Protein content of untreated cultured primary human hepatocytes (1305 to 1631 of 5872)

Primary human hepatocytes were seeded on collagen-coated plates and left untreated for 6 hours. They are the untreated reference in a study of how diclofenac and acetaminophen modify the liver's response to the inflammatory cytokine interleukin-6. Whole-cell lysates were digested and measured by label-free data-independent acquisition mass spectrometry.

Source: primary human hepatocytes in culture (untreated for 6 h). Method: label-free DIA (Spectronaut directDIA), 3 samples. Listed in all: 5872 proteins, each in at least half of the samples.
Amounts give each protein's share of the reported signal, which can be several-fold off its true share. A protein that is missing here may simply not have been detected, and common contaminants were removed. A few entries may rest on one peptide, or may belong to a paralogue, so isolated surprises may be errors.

symbol,accession,name,share (ppm)
PRPF19,Q9UMS4,Pre-mRNA-processing factor 19,71
TPMT,P51580,Thiopurine S-methyltransferase,71
SRP14,P37108,Signal recognition particle 14 kDa protein,71
DERL1,Q9BUN8,Derlin-1,71
CMC2,Q9NRP2,COX assembly mitochondrial protein 2 homolog,71
SUMF2,Q8NBJ7,Inactive C-alpha-formylglycine-generating enzyme 2,71
TNKS1BP1,Q9C0C2,182 kDa tankyrase-1-binding protein,71
PKM,P14618,Pyruvate kinase PKM,71
PTRH2,Q9Y3E5,"Peptidyl-tRNA hydrolase 2, mitochondrial",71
ACTR1B,P42025,Beta-centractin,70
CRKL,P46109,Crk-like protein,70
DNAJA1,P31689,DnaJ homolog subfamily A member 1,70
MSRA,Q9UJ68,Mitochondrial peptide methionine sulfoxide reductase,70
VPS26A,O75436,Vacuolar protein sorting-associated protein 26A,70
RMDN1,Q96DB5,Regulator of microtubule dynamics protein 1,69
EIF3D,O15371,Eukaryotic translation initiation factor 3 subunit D,69
COA3,Q9Y2R0,"Cytochrome c oxidase assembly factor 3 homolog, mitochondrial",69
PGM2,Q96G03,Phosphopentomutase,69
NOP58,Q9Y2X3,Nucleolar protein 58,69
PSMD14,O00487,26S proteasome non-ATPase regulatory subunit 14,69
EIF3E,P60228,Eukaryotic translation initiation factor 3 subunit E,69
APOL2,Q9BQE5,Apolipoprotein L2,69
DYNLL2,Q96FJ2,"Dynein light chain 2, cytoplasmic",69
VPS35,Q96QK1,Vacuolar protein sorting-associated protein 35,69
DUSP3,P51452,Dual specificity protein phosphatase 3,69
VPS4B,O75351,Vacuolar protein sorting-associated protein 4B,69
MYL6B,P14649,Myosin light chain 6B,69
ERLIN1,O75477,Erlin-1,69
COA6,Q5JTJ3,Cytochrome c oxidase assembly factor 6 homolog,68
HLA-B,P01889,"HLA class I histocompatibility antigen, B alpha chain",68
MAN2A1,Q16706,Alpha-mannosidase 2,68
SUMO2,P61956,Small ubiquitin-related modifier 2,68
POLDIP2,Q9Y2S7,Polymerase delta-interacting protein 2,68
GK,P32189,Glycerol kinase,68
LYPLAL1,Q5VWZ2,Lysophospholipase-like protein 1,68
RIN1,Q13671,Ras and Rab interactor 1,68
AP2S1,P53680,AP-2 complex subunit sigma,68
LGALS1,P09382,Galectin-1,68
RAB5C,P51148,Ras-related protein Rab-5C,68
L2HGDH,Q9H9P8,"L-2-hydroxyglutarate dehydrogenase, mitochondrial",68
UFD1,Q92890,Ubiquitin recognition factor in ER-associated degradation protein 1,68
RPL32,P62910,Large ribosomal subunit protein eL32,68
CSDE1,O75534,Cold shock domain-containing protein E1,68
API5,Q9BZZ5,Apoptosis inhibitor 5,68
U2AF2,P26368,Splicing factor U2AF 65 kDa subunit,67
DRG1,Q9Y295,Developmentally-regulated GTP-binding protein 1,67
CAST,P20810,Calpastatin,67
TOMM40,O96008,Mitochondrial import receptor subunit TOM40 homolog,67
ADRM1,Q16186,Proteasomal ubiquitin receptor ADRM1,67
TBC1D8B,Q0IIM8,TBC1 domain family member 8B,67
CLIC4,Q9Y696,Chloride intracellular channel protein 4,67
SBDS,Q9Y3A5,Ribosome maturation protein SBDS,67
NDUFB1,O75438,NADH dehydrogenase [ubiquinone] 1 beta subcomplex subunit 1,67
FARSA,Q9Y285,Phenylalanine--tRNA ligase alpha subunit,67
VARS1,P26640,Valine--tRNA ligase,67
XPNPEP3,Q9NQH7,Xaa-Pro aminopeptidase 3,66
PSMD5,Q16401,26S proteasome non-ATPase regulatory subunit 5,66
CTSH,P09668,Pro-cathepsin H,66
NPC2,P61916,NPC intracellular cholesterol transporter 2,66
SAA2,P0DJI9,Serum amyloid A-2 protein,66
IMPA2,O14732,Inositol monophosphatase 2,66
CSK,P41240,Tyrosine-protein kinase CSK,66
SDSL,Q96GA7,Serine dehydratase-like,66
TRMT10C,Q7L0Y3,tRNA methyltransferase 10 homolog C,66
GET3,O43681,ATPase GET3,66
RPIA,P49247,Ribose-5-phosphate isomerase,66
HDAC6,Q9UBN7,Protein deacetylase HDAC6,66
LRRC47,Q8N1G4,Leucine-rich repeat-containing protein 47,66
NDUFB11,Q9NX14,"NADH dehydrogenase [ubiquinone] 1 beta subcomplex subunit 11, mitochondrial",65
DEK,P35659,Protein DEK,65
A2M,P01023,Alpha-2-macroglobulin,65
GDI1,P31150,Rab GDP dissociation inhibitor alpha,65
PRKAR1A,P10644,cAMP-dependent protein kinase type I-alpha regulatory subunit,65
IER3IP1,Q9Y5U9,Immediate early response 3-interacting protein 1,65
DDX21,Q9NR30,Nucleolar RNA helicase 2,65
NDRG1,Q92597,Protein NDRG1,65
EIF1,P41567,Eukaryotic translation initiation factor 1,65
USP14,P54578,Ubiquitin carboxyl-terminal hydrolase 14,64
SACM1L,Q9NTJ5,Phosphatidylinositol-3-phosphatase SAC1,64
PSMD3,O43242,26S proteasome non-ATPase regulatory subunit 3,64
ACOT9,Q9Y305,"Acyl-coenzyme A thioesterase 9, mitochondrial",64
OSBP,P22059,Oxysterol-binding protein 1,64
LSM4,Q9Y4Z0,U6 snRNA-associated Sm-like protein LSm4,64
CPNE3,O75131,Copine-3,64
PSMD12,O00232,26S proteasome non-ATPase regulatory subunit 12,64
LRRFIP1,Q32MZ4,Leucine-rich repeat flightless-interacting protein 1,64
SNX3,O60493,Sorting nexin-3,64
SCFD1,Q8WVM8,Sec1 family domain-containing protein 1,64
VKORC1L1,Q8N0U8,Vitamin K epoxide reductase complex subunit 1-like protein 1,64
ARPC1B,O15143,Actin-related protein 2/3 complex subunit 1B,64
TRIM25,Q14258,E3 ubiquitin/ISG15 ligase TRIM25,64
CTNNB1,P35222,Catenin beta-1,63
MIX23,Q4VC31,Protein MIX23,63
F11R,Q9Y624,Junctional adhesion molecule A,63
SDHD,O14521,"Succinate dehydrogenase [ubiquinone] cytochrome b small subunit, mitochondrial",63
COX7A2L,O14548,"Cytochrome c oxidase subunit 7A2-like, mitochondrial",63
PITPNB,P48739,Phosphatidylinositol transfer protein beta isoform,63
PPM1A,P35813,Protein phosphatase 1A,63
DDX19A,Q9NUU7,ATP-dependent RNA helicase DDX19A,63
RSU1,Q15404,Ras suppressor protein 1,63
TOP1,P11387,DNA topoisomerase 1,63
GFM1,Q96RP9,"Elongation factor G, mitochondrial",63
TIMM50,Q3ZCQ8,Mitochondrial import inner membrane translocase subunit TIM50,63
EXOC1,Q9NV70,Exocyst complex component 1,63
CLPB,Q9H078,Mitochondrial disaggregase,62
CZIB,Q9NWV4,CXXC motif containing zinc binding protein,62
GPX2,P18283,Glutathione peroxidase 2,62
HDGFL2,Q7Z4V5,Hepatoma-derived growth factor-related protein 2,62
MVK,Q03426,Mevalonate kinase,62
FAF2,Q96CS3,FAS-associated factor 2,62
NASP,P49321,Nuclear autoantigenic sperm protein,62
HMGB3,O15347,High mobility group protein B3,62
SELENOI,Q9C0D9,Ethanolaminephosphotransferase 1,62
VKORC1,Q9BQB6,Vitamin K epoxide reductase complex subunit 1,62
HMOX1,P09601,Heme oxygenase 1,62
ATP5MJ,P56378,"ATP synthase F(0) complex subunit j, mitochondrial",62
CNN3,Q15417,Calponin-3,62
PCTP,Q9UKL6,Phosphatidylcholine transfer protein,62
CLPX,O76031,"ATP-dependent clpX-like chaperone, mitochondrial",62
IDH3A,P50213,"Isocitrate dehydrogenase [NAD] subunit alpha, mitochondrial",62
ABCB6,Q9NP58,ATP-binding cassette sub-family B member 6,62
OPLAH,O14841,5-oxoprolinase,61
SMC3,Q9UQE7,Structural maintenance of chromosomes protein 3,61
STAT1,P42224,Signal transducer and activator of transcription 1-alpha/beta,61
RANGAP1,P46060,Ran GTPase-activating protein 1,61
SNRPGP15/SNRPG,A8MWD9,Putative small nuclear ribonucleoprotein G-like protein 15,61
ACSF2,Q96CM8,"Medium-chain acyl-CoA ligase ACSF2, mitochondrial",61
ETF1,P62495,Eukaryotic peptide chain release factor subunit 1,61
CARS1,P49589,"Cysteine--tRNA ligase, cytoplasmic",61
EIF3J,O75822,Eukaryotic translation initiation factor 3 subunit J,61
MAP2K1,Q02750,Dual specificity mitogen-activated protein kinase kinase 1,60
ELAVL1,Q15717,ELAV-like protein 1,60
RPLP0P6,Q8NHW5,Putative ribosomal protein uL10-like,60
TMEM33,P57088,Transmembrane protein 33,60
SLC22A1,O15245,Solute carrier family 22 member 1,60
ACBD5,Q5T8D3,Acyl-CoA-binding domain-containing protein 5,60
MVD,P53602,Diphosphomevalonate decarboxylase,60
PTGFRN,Q9P2B2,Prostaglandin F2 receptor negative regulator,60
PHKG2,P15735,"Phosphorylase b kinase gamma catalytic chain, liver/testis isoform",60
AFDN,P55196,Afadin,60
SRP54,P61011,Signal recognition particle subunit SRP54,60
ACTR1A,P61163,Alpha-centractin,60
MYG1,Q9HB07,MYG1 exonuclease,59
COQ4,Q9Y3A0,"Ubiquinone biosynthesis protein COQ4 homolog, mitochondrial",59
TMEM97,Q5BJF2,Sigma intracellular receptor 2,59
RAP2C,Q9Y3L5,Ras-related protein Rap-2c,59
GSPT1,P15170,Eukaryotic peptide chain release factor GTP-binding subunit ERF3A,59
SULT1E1,P49888,Sulfotransferase 1E1,59
SNRPA1,P09661,U2 small nuclear ribonucleoprotein A',59
UBE2K,P61086,Ubiquitin-conjugating enzyme E2 K,59
PHKA2,P46019,"Phosphorylase b kinase regulatory subunit alpha, liver isoform",59
MRPS22,P82650,Small ribosomal subunit protein mS22,59
MECR,Q9BV79,"Enoyl-[acyl-carrier-protein] reductase, mitochondrial",59
CPNE8,Q86YQ8,Copine-8,59
P4HA1,P13674,Prolyl 4-hydroxylase subunit alpha-1,59
NUDT16,Q96DE0,U8 snoRNA-decapping enzyme,59
TM9SF3,Q9HD45,Transmembrane 9 superfamily member 3,59
MMAA,Q8IVH4,"Methylmalonic aciduria type A protein, mitochondrial",58
GALNS,P34059,N-acetylgalactosamine-6-sulfatase,58
MAPK1,P28482,Mitogen-activated protein kinase 1,58
TUBA1C,Q9BQE3,Tubulin alpha-1C chain,58
SRRM2,Q9UQ35,Serine/arginine repetitive matrix protein 2,58
NAAA,Q02083,N-acylethanolamine-hydrolyzing acid amidase,58
NDUFA5,Q16718,NADH dehydrogenase [ubiquinone] 1 alpha subcomplex subunit 5,58
PHKB,Q93100,Phosphorylase b kinase regulatory subunit beta,58
FN3K,Q9H479,Fructosamine-3-kinase,58
AGT,P01019,Angiotensinogen,58
PAK2,Q13177,Serine/threonine-protein kinase PAK 2,58
TMEM43,Q9BTV4,Transmembrane protein 43,58
HTRA2,O43464,"Serine protease HTRA2, mitochondrial",58
APOO,Q9BUR5,MICOS complex subunit MIC26,57
F2,P00734,Prothrombin,57
AHCYL1,O43865,S-adenosylhomocysteine hydrolase-like protein 1,57
RBM14,Q96PK6,RNA-binding protein 14,57
ALG2,Q9H553,"Alpha-1,3/1,6-mannosyltransferase ALG2",57
SMIM20,Q8N5G0,Small integral membrane protein 20,57
TBCA,O75347,Tubulin-specific chaperone A,57
COX6A1,P12074,"Cytochrome c oxidase subunit 6A1, mitochondrial",57
TTLL12,Q14166,Tubulin--tyrosine ligase-like protein 12,57
CTSA,P10619,Lysosomal protective protein,57
EIF3K,Q9UBQ5,Eukaryotic translation initiation factor 3 subunit K,57
PMM2,O15305,Phosphomannomutase 2,57
PRKACA,P17612,cAMP-dependent protein kinase catalytic subunit alpha,57
ABCF1,Q8NE71,ATP-binding cassette sub-family F member 1,57
SRSF9,Q13242,Serine/arginine-rich splicing factor 9,57
EEF1E1,O43324,Eukaryotic translation elongation factor 1 epsilon-1,57
PPME1,Q9Y570,Protein phosphatase methylesterase 1,57
SF3B1,O75533,Splicing factor 3B subunit 1,57
ITIH4,Q14624,Inter-alpha-trypsin inhibitor heavy chain H4,57
NME1,P15531,Nucleoside diphosphate kinase A,56
GNG12,Q9UBI6,Guanine nucleotide-binding protein G(I)/G(S)/G(O) subunit gamma-12,56
PIN1,Q13526,Peptidyl-prolyl cis-trans isomerase NIMA-interacting 1,56
HNRNPUL2,Q1KMD3,Heterogeneous nuclear ribonucleoprotein U-like protein 2,56
TSPO,P30536,Translocator protein,56
BUB3,O43684,Mitotic checkpoint protein BUB3,56
NDUFB6,O95139,NADH dehydrogenase [ubiquinone] 1 beta subcomplex subunit 6,56
RUVBL1,Q9Y265,RuvB-like 1,56
ILVBL,A1L0T0,2-hydroxyacyl-CoA lyase 2,56
CNPY2,Q9Y2B0,Protein canopy homolog 2,56
PPCS,Q9HAB8,Phosphopantothenate--cysteine ligase,56
DEFA1/DEFA3,P59665,Neutrophil defensin 1,56
EIF5B,O60841,Eukaryotic translation initiation factor 5B,56
SNU13,P55769,NHP2-like protein 1,56
SEC62,Q99442,Translocation protein SEC62,56
TARDBP,Q13148,TAR DNA-binding protein 43,55
CAMK2B,Q13554,Calcium/calmodulin-dependent protein kinase type II subunit beta,55
LNPK,Q9C0E8,Endoplasmic reticulum junction formation protein lunapark,55
TARS2,Q9BW92,"Threonine--tRNA ligase, mitochondrial",55
EIF4E,P06730,Eukaryotic translation initiation factor 4E,55
DERA,Q9Y315,Deoxyribose-phosphate aldolase,55
RUVBL2,Q9Y230,RuvB-like 2,55
ARF5,P84085,ADP-ribosylation factor 5,55
AGPAT2,O15120,1-acyl-sn-glycerol-3-phosphate acyltransferase beta,55
DIAPH1,O60610,Protein diaphanous homolog 1,55
NAGK,Q9UJ70,N-acetyl-D-glucosamine kinase,55
AP2A2,O94973,AP-2 complex subunit alpha-2,55
HNRNPH2,P55795,Heterogeneous nuclear ribonucleoprotein H2,55
OXSR1,O95747,Serine/threonine-protein kinase OSR1,55
MT1X,P80297,Metallothionein-1X,55
PLG,P00747,Plasminogen,55
SEPSECS,Q9HD40,O-phosphoseryl-tRNA(Sec) selenium transferase,55
RAB1A,P62820,Ras-related protein Rab-1A,55
DHX15,O43143,ATP-dependent RNA helicase DHX15,55
BLMH,Q13867,Bleomycin hydrolase,55
MAP2K2,P36507,Dual specificity mitogen-activated protein kinase kinase 2,54
PTGR3,Q8N4Q0,Prostaglandin reductase 3,54
SLC30A1,Q9Y6M5,Proton-coupled zinc antiporter SLC30A1,54
PYGB,P11216,"Glycogen phosphorylase, brain form",54
FDFT1,P37268,Squalene synthase,54
FAM120A,Q9NZB2,Constitutive coactivator of PPAR-gamma-like protein 1,54
RNPS1,Q15287,RNA-binding protein with serine-rich domain 1,54
SRP68,Q9UHB9,Signal recognition particle subunit SRP68,54
OPA3,Q9H6K4,Optic atrophy 3 protein,54
RBBP4,Q09028,Histone-binding protein RBBP4,54
ASMTL,O95671,Probable bifunctional dTTP/UTP pyrophosphatase/methyltransferase protein,54
FLII,Q13045,Protein flightless-1 homolog,54
PNPT1,Q8TCS8,"Polyribonucleotide nucleotidyltransferase 1, mitochondrial",54
ABCE1,P61221,ATP-binding cassette sub-family E member 1,54
AP1M1,Q9BXS5,AP-1 complex subunit mu-1,54
MGLL,Q99685,Monoglyceride lipase,54
GLRX3,O76003,Glutaredoxin-3,54
THYN1,Q9P016,Thymocyte nuclear protein 1,54
ALDH16A1,Q8IZ83,Aldehyde dehydrogenase family 16 member A1,54
CPSF6,Q16630,Cleavage and polyadenylation specificity factor subunit 6,54
SEC11C,Q9BY50,Signal peptidase complex catalytic subunit SEC11C,54
EIF3I,Q13347,Eukaryotic translation initiation factor 3 subunit I,54
OTUB1,Q96FW1,Ubiquitin thioesterase OTUB1,53
PACSIN2,Q9UNF0,Protein kinase C and casein kinase substrate in neurons protein 2,53
PREP,P48147,Prolyl endopeptidase,53
VAPB,O95292,Vesicle-associated membrane protein-associated protein B/C,53
MGAT1,P26572,"Alpha-1,3-mannosyl-glycoprotein 2-beta-N-acetylglucosaminyltransferase",53
AP3B2,Q13367,AP-3 complex subunit beta-2,53
SAT2,Q96F10,Thialysine N-epsilon-acetyltransferase,53
COQ6,Q9Y2Z9,"Ubiquinone biosynthesis monooxygenase COQ6, mitochondrial",53
NAT8,Q9UHE5,N-acetyltransferase 8,53
EIF3M,Q7L2H7,Eukaryotic translation initiation factor 3 subunit M,53
ACTBL2,Q562R1,Beta-actin-like protein 2,53
ACAD9,Q9H845,"Complex I assembly factor ACAD9, mitochondrial",53
DNM1L,O00429,Dynamin-1-like protein,53
APOOL,Q6UXV4,MICOS complex subunit MIC27,53
PDF,Q9HBH1,"Peptide deformylase, mitochondrial",53
NUTF2,P61970,Nuclear transport factor 2,52
TPT1,P13693,Translationally-controlled tumor protein,52
ALDH1L2,Q3SY69,Mitochondrial 10-formyltetrahydrofolate dehydrogenase,52
COQ8A,Q8NI60,"Atypical kinase COQ8A, mitochondrial",52
RPS27,P42677,Small ribosomal subunit protein eS27,52
MVP,Q14764,Major vault protein,52
COQ3,Q9NZJ6,"Ubiquinone biosynthesis O-methyltransferase, mitochondrial",52
COPE,O14579,Coatomer subunit epsilon,52
DUSP23,Q9BVJ7,Dual specificity protein phosphatase 23,52
RAD23B,P54727,UV excision repair protein RAD23 homolog B,52
UBXN4,Q92575,UBX domain-containing protein 4,52
PHYHD1,Q5SRE7,Phytanoyl-CoA dioxygenase domain-containing protein 1,52
GGCT,O75223,Gamma-glutamylcyclotransferase,52
SNX2,O60749,Sorting nexin-2,51
AGPAT3,Q9NRZ7,1-acyl-sn-glycerol-3-phosphate acyltransferase gamma,51
ARL8B,Q9NVJ2,ADP-ribosylation factor-like protein 8B,51
APOB,P04114,Apolipoprotein B-100,51
ENOSF1,Q7L5Y1,Mitochondrial enolase superfamily member 1,51
EI24,O14681,Etoposide-induced protein 2.4 homolog,51
ERVK-18/ERVK-19/ERVK-21/…,O42043,Endogenous retrovirus group K member 18 Env polyprotein,51
ZMPSTE24,O75844,CAAX prenyl protease 1 homolog,51
TWF1,Q12792,Twinfilin-1,51
WDR81,Q562E7,WD repeat-containing protein 81,51
COX20,Q5RI15,"Cytochrome c oxidase assembly protein COX20, mitochondrial",51
STIM1,Q13586,Stromal interaction molecule 1,51
PPP1CC,P36873,Serine/threonine-protein phosphatase PP1-gamma catalytic subunit,51
PDZK1,Q5T2W1,Na(+)/H(+) exchange regulatory cofactor NHE-RF3,51
CSNK2B,P67870,Casein kinase II subunit beta,51
TCEA1,P23193,Transcription elongation factor A protein 1,51
DPYD,Q12882,Dihydropyrimidine dehydrogenase [NADP(+)],50
SEPTIN7,Q16181,Septin-7,50
UPF1,Q92900,Regulator of nonsense transcripts 1,50
HAL,P42357,Histidine ammonia-lyase,50
ACBD3,Q9H3P7,Golgi resident protein GCP60,50
COBLL1,Q53SF7,Cordon-bleu protein-like 1,50
BCCIP,Q9P287,BRCA2 and CDKN1A-interacting protein,50
IPO5,O00410,Importin-5,50
PAFAH1B2,P68402,Platelet-activating factor acetylhydrolase IB subunit alpha2,50
C2orf72,A6NCS6,Uncharacterized protein C2orf72,50
HNRNPH3,P31942,Heterogeneous nuclear ribonucleoprotein H3,50
CHMP4B,Q9H444,Charged multivesicular body protein 4b,50
CHM,P24386,Rab proteins geranylgeranyltransferase component A 1,50
CRYM,Q14894,Ketimine reductase mu-crystallin,50
RALB,P11234,Ras-related protein Ral-B,50
MT-ATP8,P03928,ATP synthase F(0) complex subunit 8,50
PLD3,Q8IV08,5'-3' exonuclease PLD3,50
SEC24A,O95486,Protein transport protein Sec24A,50
LARP1,Q6PKG0,La-related protein 1,50
PPL,O60437,Periplakin,50
UFM1,P61960,Ubiquitin-fold modifier 1,50
RMDN2,Q96LZ7,Regulator of microtubule dynamics protein 2,50
HIP1R,O75146,Huntingtin-interacting protein 1-related protein,50
CDC23,Q9UJX2,Cell division cycle protein 23 homolog,50
PDAP1,Q13442,28 kDa heat- and acid-stable phosphoprotein,49
NOP56,O00567,Nucleolar protein 56,49
GNAI3,P08754,Guanine nucleotide-binding protein G(i) subunit alpha-3,49
PSMD6,Q15008,26S proteasome non-ATPase regulatory subunit 6,49
UBE2I,P63279,SUMO-conjugating enzyme UBC9,49
PTGR2,Q8N8N7,Prostaglandin reductase 2,49
RGS3,P49796,Regulator of G-protein signaling 3,49
VIL1,P09327,Villin-1,49
TOR1AIP2,Q8NFQ8,Torsin-1A-interacting protein 2,49
LRBA,P50851,Lipopolysaccharide-responsive and beige-like anchor protein,49
CYP4F12,Q9HCS2,Cytochrome P450 4F12,49
PDXP,Q96GD0,Chronophin,49
MIA2,Q96PC5,Melanoma inhibitory activity protein 2,49